== Tmbim6, Bax inhibitor 1, Rattus norvegicus [P55062] ==

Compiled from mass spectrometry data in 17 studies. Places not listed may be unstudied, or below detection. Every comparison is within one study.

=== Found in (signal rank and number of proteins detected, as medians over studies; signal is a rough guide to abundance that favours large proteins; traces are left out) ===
• glomerulus; no. 1500 of 6200 (1 study)
• bone marrow mesenchymal stromal cells; no. 2000 of 7300 (1 study)
• kidney tubules; no. 1900 of 5900 (1 study)
• liver; no. 1600 of 3700 (5 studies, 820 to 1800)
• NR8383 cells; no. 2300 of 6000 (1 study)
• oligodendrocyte precursor cells; no. 1800 of 3400 (1 study)
• kidney; no. 2900 of 7600 (2 studies, 2000 to 3800)
• prostate; no. 2100 of 3900 (1 study)
• heart; no. 3700 of 6500 (2 studies, 3500 to 3800)
• INS-1E cells; no. 5000 of 10000 (1 study)

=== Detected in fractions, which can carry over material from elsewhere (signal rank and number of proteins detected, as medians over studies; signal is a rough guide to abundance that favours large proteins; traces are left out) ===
• liver, microsomes; no. 1100 of 5400 (1 study)

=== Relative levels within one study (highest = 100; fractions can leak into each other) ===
• fractions of INS-1E cells: membranes 100, whole 50, nucleus 34

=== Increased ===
• hippocampus of 8.5-month-old male rats; NHE6 knockout vs wild type: 1.3× (n=7)

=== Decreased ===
• angiotumoroids of primary rat breast tumor cells co-cultured with adipose-derived microvascular fragments in low-attachment culture vs spheroids of rat adipose-derived microvascular fragments grown in low-attachment culture; angiotumoroid (tumor cells plus microvascular fragments) vs microvascular fragment spheroid: 1.6× (n=4)
• membrane-enriched fraction of rat L6 myoblast cell line differentiated into myotubes; 7-day myotubes vs undifferentiated myoblasts: 1.3× (n=3)
• rat alveolar macrophage NR8383 cells; iE-DAP (24 h) vs untreated: 1.8× (n=4)

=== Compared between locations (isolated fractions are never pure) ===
• Rattus norvegicus INS-1E cells; membrane fraction vs total lysate: 1.6× higher (n=3)
• Rattus norvegicus INS-1E cells; nucleus vs total lysate: 1.6× lower (n=3)